Glycine max LOC100798677 Fructose-bisphosphate aldolase [I1JSJ3]

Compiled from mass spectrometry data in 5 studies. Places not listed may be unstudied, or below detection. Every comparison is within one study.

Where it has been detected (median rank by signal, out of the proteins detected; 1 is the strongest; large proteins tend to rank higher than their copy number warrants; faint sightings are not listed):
• leaf (Glycine max with Tetranychus urticae) — no. 43 of 840 (1 study)
• leaf — no. 78 of 1900 (3 studies, 32 to 280)
• alternative protein food — no. 1300 of 4300 (1 study)
• root — no. 2700 of 5500 (1 study)